== TXNRD2 – thioredoxin-disulfide reductase (NADPH), Macaca mulatta [F6Q9R7] ==

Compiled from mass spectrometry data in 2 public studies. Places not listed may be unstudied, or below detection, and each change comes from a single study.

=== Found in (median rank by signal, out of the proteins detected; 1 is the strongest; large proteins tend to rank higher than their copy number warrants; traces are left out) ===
kidney; no. 930 of 5900 (1 study)
adrenal gland; no. 1300 of 7100 (1 study)
heart; no. 900 of 3300 (1 study)
hypothalamus; no. 1500 of 6100 (1 study)
pancreas; no. 1400 of 5300 (1 study)
hippocampus; no. 1500 of 5800 (1 study)
entorhinal cortex; no. 710 of 1300 (1 study)
superior temporal gyrus; no. 1600 of 6000 (1 study)
frontal pole; no. 1600 of 6000 (1 study)
primary visual cortex; no. 750 of 1200 (1 study)
supramarginal gyrus; no. 2000 of 6200 (1 study)
pituitary gland; no. 2200 of 7200 (1 study)
liver; no. 1900 of 4900 (1 study)
lung; no. 2200 of 6200 (1 study)
duodenum; no. 2200 of 5900 (1 study)
thyroid gland; no. 2300 of 5000 (1 study)
ileocecum; no. 2400 of 5300 (1 study)
fallopian tube; no. 2800 of 6400 (1 study)
thymus; no. 3000 of 6800 (1 study)
cecum; no. 2900 of 6500 (1 study)
stomach; no. 3000 of 6600 (1 study)
carotid artery; no. 2500 of 4500 (1 study)
uterus; no. 2600 of 4800 (1 study)
ovary; no. 2500 of 4400 (1 study)
spleen; no. 3100 of 6400 (1 study)
femoral artery; no. 2300 of 3500 (1 study)
skin of back; no. 3000 of 5300 (1 study)
aortic arch; no. 3000 of 4800 (1 study)